Title: Proteins in small extracellular vesicles from immortalized normal human bronchial epithelial cells (HBEC 30KT) (rows 1–369 of 1476)

HBEC 30KT is an immortalized, untransformed line of human bronchial epithelial cells, grown here in serum-free keratinocyte medium with EGF and pituitary extract. Small extracellular vesicles were collected from the conditioned medium by filtration, concentration, an iodixanol density gradient and ultracentrifugation, then digested and analysed by label-free LC-MS/MS. These vesicles serve as the normal counterpart to vesicles from the same cells transformed by p53 knockdown and mutant KRAS (G12V) overexpression.

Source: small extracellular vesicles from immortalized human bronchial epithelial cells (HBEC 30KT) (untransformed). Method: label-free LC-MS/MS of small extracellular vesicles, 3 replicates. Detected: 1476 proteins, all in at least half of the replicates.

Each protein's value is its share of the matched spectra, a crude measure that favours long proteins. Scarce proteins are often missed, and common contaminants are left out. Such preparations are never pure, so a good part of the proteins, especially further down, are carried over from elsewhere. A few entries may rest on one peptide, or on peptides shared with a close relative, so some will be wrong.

gene	description	abundance (%)	annotated in
THBS1	Thrombospondin-1	11	secreted and cell surface
LAMC2	Laminin subunit gamma-2	7.7	secreted and extracellular space
TGFBI	Transforming growth factor-beta-induced protein ig-h3	6.6	secreted and extracellular space
FN1	Fibronectin	5.8	secreted and extracellular space
LAMB3	Laminin subunit beta-3	4.5	secreted and extracellular space
LAMA3	Laminin subunit alpha-3	4.4	secreted and extracellular space
LGALS3BP	Galectin-3-binding protein	4	secreted and extracellular space
AGRN	Agrin	3.7	secreted and extracellular space
LAMA5	Laminin subunit alpha-5	2.9	secreted and extracellular space
LAMB1	Laminin subunit beta-1	2.5	secreted and extracellular space
LAMC1	Laminin subunit gamma-1	2.3	secreted and extracellular space
ACTB	Actin, cytoplasmic 1	1.6	cytoplasm and cytoskeleton
MYH9	Myosin-9	1.1	cytoplasm and cytoskeleton
FLNB	Filamin-B	0.69	cytoplasm and cell cortex
HSPB1	Heat shock protein beta-1	0.68	cytoplasm and nucleus
APP	Amyloid-beta precursor protein	0.63	cell membrane and membrane
LAMA1	Laminin subunit alpha-1	0.59	secreted and extracellular space
PTGFRN	Prostaglandin F2 receptor negative regulator	0.55	endoplasmic reticulum and Golgi
ACTN4	Alpha-actinin-4	0.55	nucleus and cytoplasm
HSPA8	Heat shock cognate 71 kDa protein	0.52	cytoplasm and melanosome
HSP90AB1	Heat shock protein HSP 90-beta	0.51	cytoplasm and melanosome
CD9	CD9 antigen	0.49	cell membrane and membrane
FLNA	Filamin-A	0.48	cytoplasm and cell cortex
CLSTN1	Calsyntenin-1	0.47	postsynaptic cell membrane and endoplasmic reticulum
PDCD6IP	Programmed cell death 6-interacting protein	0.46	cytoplasm and cytosol
PLEC	Plectin	0.42	cytoplasm and cytoskeleton
CLTC	Clathrin heavy chain 1	0.4	cytoplasmic vesicle membrane and membrane
SPTAN1	Spectrin alpha chain, non-erythrocytic 1	0.39	cytoplasm and cytoskeleton
MVP	Major vault protein	0.39	cytoplasm and nucleus
MFGE8	Lactadherin	0.39	membrane and secreted
PSAP	Prosaposin	0.39	lysosome and secreted
PKM	Pyruvate kinase PKM	0.38	cytoplasm and nucleus
ENO1	Alpha-enolase	0.38	cytoplasm and cell membrane
SFN	14-3-3 protein sigma	0.38	cytoplasm and nucleus
GAPDH	Glyceraldehyde-3-phosphate dehydrogenase	0.37	cytoplasm and cytosol
TIMP1	Metalloproteinase inhibitor 1	0.36	secreted
SPTBN1	Spectrin beta chain, non-erythrocytic 1	0.35	cytoplasm and cytoskeleton
ANXA2	Annexin A2	0.35	secreted and extracellular space
H4C1	Histone H4	0.35	nucleus and chromosome
HSP90B1	Endoplasmin	0.33	endoplasmic reticulum and sarcoplasmic reticulum lumen
HSPA5	Endoplasmic reticulum chaperone BiP	0.33	endoplasmic reticulum and melanosome
SDCBP	Syntenin-1	0.32	cell junction and focal adhesion
H2BC11	Histone H2B type 1-J	0.31	nucleus and chromosome
LDHA	L-lactate dehydrogenase A chain	0.3	cytoplasm
S100A8	Protein S100-A8	0.29	secreted and cytoplasm
RPS27A	Ubiquitin-ribosomal protein eS31 fusion protein	0.29	cytoplasm and nucleus
VCAN	Versican core protein	0.28	secreted and extracellular space
FST	Follistatin	0.27	secreted and nucleus
SERPINE1	Plasminogen activator inhibitor 1	0.27	secreted
EEF1A1	Elongation factor 1-alpha 1	0.25	cytoplasm and nucleus
P4HB	Protein disulfide-isomerase	0.25	endoplasmic reticulum and melanosome
SDC4	Syndecan-4	0.24	membrane and secreted
ACTN1	Alpha-actinin-1	0.24	cytoplasm and cytoskeleton
H2AX	Histone H2AX	0.24	nucleus and chromosome
ITGB1	Integrin beta-1	0.22	cell membrane and cell projection
PPP3R1	Calcineurin subunit B type 1	0.22	
INHBA	Inhibin beta A chain	0.21	secreted
HSP90AA1	Heat shock protein HSP 90-alpha	0.21	nucleus and cytoplasm
ITGA2	Integrin alpha-2	0.2	membrane
FASN	Fatty acid synthase	0.2	cytoplasm and melanosome
AHNAK	Neuroblast differentiation-associated protein AHNAK	0.19	nucleus
SLC3A2	Amino acid transporter heavy chain SLC3A2	0.19	apical cell membrane and cell membrane
S100A9	Protein S100-A9	0.19	secreted and cytoplasm
S100A2	Protein S100-A2	0.19	
CFI	Complement factor I	0.19	secreted and extracellular space
YWHAZ	14-3-3 protein zeta/delta	0.19	cytoplasm and melanosome
FAT2	Protocadherin Fat 2	0.18	cell membrane and cell junction
LAMB2	Laminin subunit beta-2	0.18	secreted and extracellular space
HSPG2	Basement membrane-specific heparan sulfate proteoglycan core protein	0.18	secreted and extracellular space
EEF2	Elongation factor 2	0.17	cytoplasm and nucleus
MSN	Moesin	0.17	cell membrane and cytoplasm
PGK1	Phosphoglycerate kinase 1	0.16	cytoplasm and cytosol
GPC1	Glypican-1	0.15	cell membrane and endosome
H3C1	Histone H3.1	0.15	nucleus and chromosome
APLP2	Amyloid beta precursor like protein 2	0.15	cell membrane and nucleus
ALDOA	Fructose-bisphosphate aldolase A	0.15	cytoplasm and myofibril
P62158	Calmodulin	0.15	
PTPRF	Receptor-type tyrosine-protein phosphatase F	0.15	membrane
COL12A1	Collagen alpha-1(XII) chain	0.15	secreted and extracellular space
SERPINB2	Plasminogen activator inhibitor 2	0.15	cytoplasm and secreted
CFB	Complement factor B	0.14	secreted and cell surface
DYNC1H1	Cytoplasmic dynein 1 heavy chain 1	0.14	cytoplasm and cytoskeleton
LMNA	Prelamin-A/C	0.14	nucleus and nucleoplasm
P0CG05	Ig lambda-2 chain C regions	0.14	
FSTL1	Follistatin-related protein 1	0.13	secreted
YWHAE	14-3-3 protein epsilon	0.13	nucleus and cytoplasm
CTSB	Cathepsin B	0.13	lysosome and melanosome
TUBB4B	Tubulin beta-4B chain	0.13	cytoplasm and cytoskeleton
MYL6	Myosin light polypeptide 6	0.13	
SERPINB5	Serpin B5	0.13	secreted and extracellular space
COL7A1	Collagen alpha-1(VII) chain	0.13	secreted and extracellular space
PXDN	Peroxidasin homolog	0.12	secreted and extracellular space
ADAM10	Disintegrin and metalloproteinase domain-containing protein 10	0.12	cell membrane and Golgi
TPI1	Triosephosphate isomerase	0.12	cytoplasm
SPARC	SPARC	0.12	secreted and extracellular space
FGFBP1	Fibroblast growth factor-binding protein 1	0.12	secreted and extracellular space
NUCB1	Nucleobindin-1	0.12	Golgi and cytoplasm
CTSD	Cathepsin D	0.12	lysosome and melanosome
IGFBP7	Insulin-like growth factor-binding protein 7	0.12	secreted
S100A14	Protein S100-A14	0.12	cytoplasm
THBS2	Thrombospondin-2	0.11	
HSPA1A	Heat shock 70 kDa protein 1A	0.11	cytoplasm and nucleus
VIM	Vimentin	0.11	cytoplasm and cytoskeleton
CD81	CD81 antigen	0.11	cell membrane and basolateral cell membrane
COL17A1	Collagen alpha-1(XVII) chain	0.11	cell junction and hemidesmosome
FAT1	Protocadherin Fat 1	0.11	cell membrane and nucleus
GSTP1	Glutathione S-transferase P	0.1	cytoplasm and mitochondrion
QSOX1	Sulfhydryl oxidase 1	0.1	Golgi and secreted
FTH1	Ferritin heavy chain	0.1	cytoplasm and lysosome
LDHB	L-lactate dehydrogenase B chain	0.1	cytoplasm and mitochondrion
CD44	CD44 antigen	0.098	cell membrane and cell projection
NME2	Nucleoside diphosphate kinase B	0.097	cytoplasm and cell projection
HTRA1	Serine protease HTRA1	0.095	cell membrane and secreted
CDH1	Cadherin-1	0.095	cell junction and adherens junction
MYO1B	Unconventional myosin-Ib	0.094	
CALR	Calreticulin	0.093	endoplasmic reticulum and cytoplasm
GRN	Progranulin	0.09	secreted and lysosome
TPM4	Tropomyosin alpha-4 chain	0.088	cytoplasm and cytoskeleton
ARRDC1	Arrestin domain-containing protein 1	0.087	cell membrane
BCAM	Basal cell adhesion molecule	0.085	cell membrane
AHCY	Adenosylhomocysteinase	0.085	cytoplasm and melanosome
S100A6	Protein S100-A6	0.084	nucleus and cytoplasm
ITGA3	Integrin alpha-3	0.082	cell membrane and cell projection
TENM2	Teneurin-2	0.082	cell membrane and presynaptic cell membrane
ANXA1	Annexin A1	0.082	nucleus and cytoplasm
TKT	Transketolase	0.078	
IGSF8	Immunoglobulin superfamily member 8	0.075	cell membrane
CAP1	Adenylyl cyclase-associated protein 1	0.075	cell membrane
DSP	Desmoplakin	0.075	cell junction and desmosome
SERPINE2	Glia-derived nexin	0.074	secreted and extracellular space
VCP	Transitional endoplasmic reticulum ATPase	0.074	cytoplasm and cytosol
ITGA6	Integrin alpha-6	0.074	cell membrane
WDR1	WD repeat-containing protein 1	0.074	cytoplasm and cytoskeleton
F11R	Junctional adhesion molecule A	0.073	cell junction and tight junction
PDIA3	Protein disulfide-isomerase A3	0.071	endoplasmic reticulum and melanosome
PSMA7	Proteasome subunit alpha type-7	0.071	cytoplasm and nucleus
ATP1A1	Sodium/potassium-transporting ATPase subunit alpha-1	0.071	cell membrane and basolateral cell membrane
PLTP	Phospholipid transfer protein	0.07	secreted and nucleus
HSPA4	Heat shock 70 kDa protein 4	0.07	cytoplasm
PSMA6	Proteasome subunit alpha type-6	0.069	cytoplasm and nucleus
C3	Complement C3	0.068	secreted and cell surface
ITGB4	Integrin beta-4	0.067	cell membrane and cell junction
SULF2	Extracellular sulfatase Sulf-2	0.067	endoplasmic reticulum and Golgi
FBN2	Fibrillin-2	0.067	secreted and extracellular space
GPI	Glucose-6-phosphate isomerase	0.067	cytoplasm and secreted
UBA1	Ubiquitin-like modifier-activating enzyme 1	0.066	cytoplasm and mitochondrion
CTNNA1	Catenin alpha-1	0.065	cytoplasm and cytoskeleton
S100A16	Protein S100-A16	0.065	nucleus and nucleolus
CTSC	Dipeptidyl peptidase 1	0.065	lysosome
CFL1	Cofilin-1	0.064	nucleus and cytoplasm
EEA1	Early endosome antigen 1	0.063	cytoplasm and early endosome membrane
FSCN1	Fascin	0.062	cytoplasm and cytosol
GM2A	Ganglioside GM2 activator	0.062	lysosome
AREG	Amphiregulin	0.06	membrane
CD59	CD59 glycoprotein	0.06	cell membrane and secreted
PSMA4	Proteasome subunit alpha type-4	0.06	cytoplasm and nucleus
GNAI2	Guanine nucleotide-binding protein G(i) subunit alpha-2	0.059	cytoplasm and cytoskeleton
LDLR	Low-density lipoprotein receptor	0.059	cell membrane and membrane
PCDH1	Protocadherin-1	0.059	cell junction and cell membrane
IQGAP1	Ras GTPase-activating-like protein IQGAP1	0.058	cell membrane and nucleus
GSN	Gelsolin	0.058	cytoplasm and cytoskeleton
EIF4A1	Eukaryotic initiation factor 4A-I	0.057	cytoplasm and perinuclear region
ALDH1A3	Retinaldehyde dehydrogenase 3	0.057	cytoplasm
PSMA1	Proteasome subunit alpha type-1	0.056	cytoplasm and nucleus
NCL	Nucleolin	0.056	nucleus and nucleolus
MACF1	Microtubule-actin cross-linking factor 1, isoforms 1/2/3/5	0.056	
PGLYRP2	N-acetylmuramoyl-L-alanine amidase	0.056	secreted and membrane
YWHAG	14-3-3 protein gamma	0.056	cytoplasm and cytosol
PRDX1	Peroxiredoxin-1	0.056	cytoplasm and melanosome
MAP4	Microtubule-associated protein	0.055	
CDH3	Cadherin-3	0.054	cell membrane
YWHAB	14-3-3 protein beta/alpha	0.053	cytoplasm and melanosome
SPOCK1	Testican-1	0.052	secreted and extracellular space
PTK7	Inactive tyrosine-protein kinase 7	0.051	membrane and cell junction
GNB1	Guanine nucleotide-binding protein G(I)/G(S)/G(T) subunit beta-1	0.051	
ITGB6	Integrin beta-6	0.051	cell membrane and cell junction
PSMA3	Proteasome subunit alpha type-3	0.05	cytoplasm and nucleus
TSG101	Tumor susceptibility gene 101 protein	0.05	cytoplasm and early endosome membrane
VPS28	Vacuolar protein sorting-associated protein 28 homolog	0.048	cell membrane and late endosome membrane
ITGAV	Integrin alpha-V	0.048	cell membrane and cell junction
CPE	Carboxypeptidase E	0.048	cytoplasmic vesicle and secretory vesicle
TNC	Tenascin	0.048	secreted and extracellular space
S100A11	Protein S100-A11	0.047	cytoplasm and nucleus
EPHA2	Ephrin type-A receptor 2	0.047	cell membrane and cell projection
MYL12B	Myosin regulatory light chain 12B	0.047	
MMP1	Interstitial collagenase	0.046	secreted and extracellular space
CCT8	T-complex protein 1 subunit theta	0.045	cytoplasm and cytoskeleton
RAN	GTP-binding nuclear protein Ran	0.045	nucleus and cytoplasm
EEF1G	Elongation factor 1-gamma	0.045	
HYOU1	Hypoxia up-regulated protein 1	0.044	endoplasmic reticulum
BASP1	Brain acid soluble protein 1	0.044	cell membrane and cell projection
ANXA5	Annexin A5	0.043	
PPIA	Peptidyl-prolyl cis-trans isomerase A	0.043	cytoplasm and secreted
GGH	Gamma-glutamyl hydrolase	0.043	secreted and extracellular space
DKK3	Dickkopf-related protein 3	0.043	secreted
PFN1	Profilin-1	0.043	cytoplasm and cytoskeleton
ECM1	Extracellular matrix protein 1	0.043	secreted and extracellular space
H1-2	Histone H1.2	0.042	nucleus and chromosome
MET	Hepatocyte growth factor receptor	0.042	membrane and secreted
PSMB7	Proteasome subunit beta type-7	0.042	cytoplasm and nucleus
JUP	Junction plakoglobin	0.042	cell junction and adherens junction
GANAB	Neutral alpha-glucosidase AB	0.041	endoplasmic reticulum and Golgi
CAPZB	Capping protein (Actin filament) muscle Z-line, beta, isoform CRA_d	0.041	
BSG	Basigin	0.04	melanosome and cell membrane
TLN1	Talin-1	0.04	cell projection and ruffle membrane
SEMA4B	Semaphorin-4B	0.039	membrane
VCL	Vinculin	0.039	cell membrane and cell junction
RNH1	Ribonuclease inhibitor	0.039	cytoplasm and nucleus
PTPRK	Receptor-type tyrosine-protein phosphatase kappa	0.039	
PCSK9	Proprotein convertase subtilisin/kexin type 9	0.039	cytoplasm and secreted
EZR	Ezrin	0.038	apical cell membrane and cell projection
SDCBP2	Syntenin-2	0.038	cytoplasm and nucleus
TINAGL1	Tubulointerstitial nephritis antigen-like	0.038	secreted
RPS3	Small ribosomal subunit protein uS3	0.038	cytoplasm and nucleus
PSMB5	Proteasome subunit beta type-5	0.038	cytoplasm and nucleus
PLS3	Plastin-3	0.038	cytoplasm
RAC1	Ras-related C3 botulinum toxin substrate 1	0.038	cell membrane and melanosome
EFEMP1	EGF-containing fibulin-like extracellular matrix protein 1	0.038	secreted and extracellular space
FBLN1	Fibulin-1	0.037	
PSMA5	Proteasome subunit alpha type-5	0.037	cytoplasm and nucleus
PLSCR3	Phospholipid scramblase 3	0.037	mitochondrion and nucleus
COPA	Coatomer subunit alpha	0.037	cytoplasm and Golgi
EGFR	Epidermal growth factor receptor	0.037	cell membrane and endoplasmic reticulum
TACSTD2	Tumor-associated calcium signal transducer 2	0.037	membrane
CDCP1	CUB domain-containing protein 1	0.037	cell membrane and secreted
CCT5	T-complex protein 1 subunit epsilon	0.036	cytoplasm and cytoskeleton
IST1	IST1 homolog	0.036	cytoplasmic vesicle and cytoplasm
RAP1B	Ras-related protein Rap-1b	0.036	cell membrane and cytoplasm
PGAM1	Phosphoglycerate mutase 1	0.036	
SLC7A5	Large neutral amino acids transporter small subunit 1	0.036	apical cell membrane and cell membrane
CSE1L	Exportin-2	0.036	cytoplasm and nucleus
ACLY	ATP-citrate synthase	0.036	cytoplasm and cytosol
LRRC57	Leucine-rich repeat-containing protein 57	0.035	membrane
TARS1	Threonine--tRNA ligase 1, cytoplasmic	0.035	cytoplasm
ANXA6	Annexin A6	0.035	cytoplasm and melanosome
PSMB6	Proteasome subunit beta type-6	0.034	cytoplasm and nucleus
LTBP4	Latent-transforming growth factor beta-binding protein 4	0.034	secreted and extracellular space
SERPINB7	Serpin B7	0.034	cytoplasm
BMP1	Bone morphogenetic protein 1	0.034	Golgi and secreted
RACK1	Small ribosomal subunit protein RACK1	0.034	cell membrane and cytoplasm
KPNB1	Importin subunit beta-1	0.034	cytoplasm and nucleus
LCN2	Neutrophil gelatinase-associated lipocalin	0.034	secreted and cytoplasmic granule lumen
XRCC5	X-ray repair cross-complementing protein 5	0.034	nucleus and nucleolus
UBR4	E3 ubiquitin-protein ligase UBR4	0.034	cytoplasm and cytoskeleton
ANGPTL4	Angiopoietin-related protein 4	0.034	secreted and extracellular space
MYH10	Myosin-10	0.033	cell projection and lamellipodium
NT5E	5'-nucleotidase	0.033	cell membrane
CCT3	T-complex protein 1 subunit gamma	0.033	cytoplasm
TSPAN14	Tetraspanin-14	0.033	cell membrane
VPS37B	Vacuolar protein sorting-associated protein 37B	0.033	late endosome membrane
GARS1	Glycine--tRNA ligase	0.032	cytoplasm and cell projection
EHD1	EH domain-containing protein 1	0.032	recycling endosome membrane and early endosome membrane
PSMB1	Proteasome subunit beta type-1	0.032	cytoplasm and nucleus
CAST	Calpastatin	0.032	
CLIC1	Chloride intracellular channel protein 1	0.032	nucleus and cytoplasm
SLC2A1	Solute carrier family 2, facilitated glucose transporter member 1	0.031	cell membrane and melanosome
ACTR2	Actin-related protein 2	0.031	cytoplasm and cytoskeleton
PABPC1	Polyadenylate-binding protein 1	0.03	cytoplasm and stress granule
H2BC4	Histone H2B type 1-C/E/F/G/I	0.03	nucleus and chromosome
SLC44A2	Choline transporter-like protein 2	0.03	cell membrane and mitochondrion
ACTR1A	Alpha-centractin	0.03	cytoplasm and cytoskeleton
CD109	CD109 antigen	0.03	cell membrane
TTYH3	Protein tweety homolog 3	0.03	cell membrane
ST14	Suppressor of tumorigenicity 14 protein	0.03	membrane
GDI2	Rab GDP dissociation inhibitor beta	0.03	cytoplasm and membrane
AP2B1	AP-2 complex subunit beta	0.03	cell membrane and membrane
HDGF	Hepatoma-derived growth factor	0.029	nucleus and cytoplasm
TCP1	T-complex protein 1 subunit alpha	0.029	cytoplasm and cytosol
CTNND1	Catenin delta-1	0.029	cell junction and adherens junction
DIP2B	Disco-interacting protein 2 homolog B	0.029	cell projection and dendrite
LMAN2	Vesicular integral-membrane protein VIP36	0.029	endoplasmic reticulum and Golgi
PYGB	Glycogen phosphorylase, brain form	0.029	
RHOA	Transforming protein RhoA	0.029	cell membrane and cytoplasm
CCT7	T-complex protein 1 subunit eta	0.029	cytoplasm
STIP1	Stress-induced-phosphoprotein 1	0.029	cytoplasm and nucleus
XRCC6	X-ray repair cross-complementing protein 6	0.029	nucleus and chromosome
PLAU	Urokinase-type plasminogen activator	0.029	secreted
MACROH2A1	Core histone macro-H2A.1	0.028	nucleus and chromosome
PSMB2	Proteasome subunit beta type-2	0.028	cytoplasm and nucleus
AARS1	Alanine--tRNA ligase, cytoplasmic	0.028	cytoplasm and nucleus
LGALS1	Galectin-1	0.028	secreted and extracellular space
SLC1A5	Neutral amino acid transporter B(0)	0.028	cell membrane and melanosome
YWHAQ	14-3-3 protein theta	0.028	cytoplasm
IGFBP2	Insulin-like growth factor-binding protein 2	0.028	secreted
CA12	Carbonic anhydrase 12	0.028	membrane and cell membrane
PAICS	Bifunctional phosphoribosylaminoimidazole carboxylase/phosphoribosylaminoimidazole succinocarboxamide synthetase	0.027	
PDIA4	Protein disulfide-isomerase A4	0.027	endoplasmic reticulum and melanosome
ALCAM	CD166 antigen	0.027	cell membrane and cell projection
PSMD3	26S proteasome non-ATPase regulatory subunit 3	0.027	
NECTIN1	Nectin-1	0.027	cell membrane and cell junction
B2M	Beta-2-microglobulin	0.027	secreted and cell surface
EIF3A	Eukaryotic translation initiation factor 3 subunit A	0.026	cytoplasm
SDF4	45 kDa calcium-binding protein	0.026	Golgi and cytoplasm
CD151	CD151 antigen	0.026	cell membrane
ACTR3	Actin-related protein 3	0.026	cytoplasm and cytoskeleton
TUBB	Tubulin beta chain	0.026	cytoplasm and cytoskeleton
APOE	Apolipoprotein E	0.026	secreted and extracellular space
CCT4	T-complex protein 1 subunit delta	0.026	cytoplasm and melanosome
CAD	Multifunctional protein CAD	0.026	cytoplasm and nucleus
PRKCSH	Glucosidase 2 subunit beta	0.026	
CAND1	Cullin-associated NEDD8-dissociated protein 1	0.026	cytoplasm and nucleus
RPSA	Small ribosomal subunit protein uS2	0.026	cell membrane and cytoplasm
STC2	Stanniocalcin-2	0.026	secreted
NPM1	Nucleophosmin	0.025	nucleus and nucleolus
LRRFIP1	Leucine-rich repeat flightless-interacting protein 1	0.025	nucleus and cytoplasm
PSMD1	26S proteasome non-ATPase regulatory subunit 1	0.025	
H2AC6	Histone H2A type 1-C	0.025	nucleus and chromosome
PSMC2	26S proteasome regulatory subunit 7	0.025	cytoplasm
MDH1	Malate dehydrogenase, cytoplasmic	0.025	cytoplasm and cytosol
NDRG1	Protein NDRG1	0.024	cytoplasm and cytosol
SDC1	Syndecan-1	0.024	membrane and secreted
KIF5B	Kinesin-1 heavy chain	0.024	cytoplasm and cytoskeleton
CCT6A	T-complex protein 1 subunit zeta	0.024	cytoplasm
DNAJA1	DnaJ homolog subfamily A member 1	0.024	membrane and cytoplasm
PSMD13	26S proteasome non-ATPase regulatory subunit 13	0.024	
CCT2	T-complex protein 1 subunit beta	0.024	cytoplasm
DCTN2	Dynactin subunit 2	0.024	cytoplasm and cytoskeleton
PYGL	Glycogen phosphorylase, liver form	0.024	cytoplasm and cytosol
PSMB4	Proteasome subunit beta type-4	0.023	cytoplasm and nucleus
MSLN	Mesothelin	0.023	cell membrane and Golgi
RUVBL2	RuvB-like 2	0.023	nucleus and nucleoplasm
PA2G4	Proliferation-associated protein 2G4	0.023	cytoplasm and nucleus
LSR	Lipolysis-stimulated lipoprotein receptor	0.023	cell membrane and cell junction
RPS16	Small ribosomal subunit protein uS9	0.023	cytoplasm and nucleus
SPINT1	Kunitz-type protease inhibitor 1	0.023	secreted and cytoplasm
RPLP0	Large ribosomal subunit protein uL10	0.023	nucleus and cytoplasm
ADH5	Alcohol dehydrogenase class-3	0.023	cytoplasm
ALDOC	Fructose-bisphosphate aldolase C	0.023	
PLXNB2	Plexin-B2	0.023	cell membrane
COPB1	Coatomer subunit beta	0.023	cytoplasm and Golgi
MMP14	Matrix metalloproteinase-14	0.023	cell membrane and melanosome
IGSF3	Immunoglobulin superfamily member 3	0.022	membrane
CDC42	Cell division control protein 42 homolog	0.022	cell membrane and cytoplasm
RPS2	Small ribosomal subunit protein uS5	0.022	cytoplasm and nucleus
ATRN	Attractin	0.022	cell membrane and secreted
PNP	Purine nucleoside phosphorylase	0.022	cytoplasm
PDCD6	Programmed cell death protein 6	0.022	endoplasmic reticulum and cytoplasmic vesicle
CLU	Clusterin	0.022	secreted and cytoplasm
HNRNPC	Heterogeneous nuclear ribonucleoproteins C1/C2	0.022	
HK1	Hexokinase-1	0.022	mitochondrion and cytoplasm
DCTN1	Dynactin subunit 1	0.022	
PLOD1	Procollagen-lysine,2-oxoglutarate 5-dioxygenase 1	0.022	rough endoplasmic reticulum membrane
SRPX	Sushi repeat-containing protein SRPX	0.022	cell surface
TSPAN4	Tetraspanin-4	0.022	cell membrane
PGD	6-phosphogluconate dehydrogenase, decarboxylating	0.022	cytoplasm
CAPN2	Calpain-2 catalytic subunit	0.022	cytoplasm and cell membrane
GNAS	Guanine nucleotide-binding protein G(s) subunit alpha isoforms XLas	0.021	cell membrane and apical cell membrane
MTAP	S-methyl-5'-thioadenosine phosphorylase	0.021	cytoplasm and nucleus
RUVBL1	RuvB-like 1	0.021	nucleus and nucleoplasm
PRSS23	Serine protease 23	0.021	secreted
DAG1	Dystroglycan 1	0.021	secreted and extracellular space
PPP2R1A	Serine/threonine-protein phosphatase 2A 65 kDa regulatory subunit A alpha isoform	0.021	cytoplasm and nucleus
APEH	Acylamino-acid-releasing enzyme	0.021	cytoplasm
CTSV	Cathepsin L2	0.021	lysosome
COPG1	Coatomer subunit gamma-1	0.021	cytoplasm and Golgi
JAG1	Protein jagged-1	0.021	membrane and cell membrane
TPM2	Tropomyosin beta chain	0.021	
EHD2	EH domain-containing protein 2	0.02	cell membrane and membrane
PSMC5	26S proteasome regulatory subunit 8	0.02	cytoplasm and nucleus
EHD4	EH domain-containing protein 4	0.02	early endosome membrane and recycling endosome membrane
PPA1	Inorganic pyrophosphatase	0.02	cytoplasm
PSMC6	26S proteasome regulatory subunit 10B	0.02	cytoplasm and nucleus
EIF3C	Eukaryotic translation initiation factor 3 subunit C	0.02	cytoplasm
DIAPH1	Protein diaphanous homolog 1	0.02	cell membrane and cell projection
LRP1	Prolow-density lipoprotein receptor-related protein 1	0.02	cell membrane and membrane
HEXB	Beta-hexosaminidase subunit beta	0.02	lysosome and cytoplasmic vesicle
STOM	Stomatin	0.02	cell membrane and cytoplasm
SET	Protein SET	0.02	cytoplasm and cytosol
EFNB1	Ephrin-B1	0.02	cell membrane and membrane raft

Secreted matrix proteins lead the list: thrombospondin-1, fibronectin, TGFBI, agrin, and the three chains of the epithelial basement-membrane laminin-332 (LAMA3, LAMB3, LAMC2). Classic vesicle markers such as CD9, ALIX (PDCD6IP), syntenin-1 and PTGFRN rank further down. Much of the matrix material may be bound to the vesicle surface or co-purify with vesicles rather than sit inside them.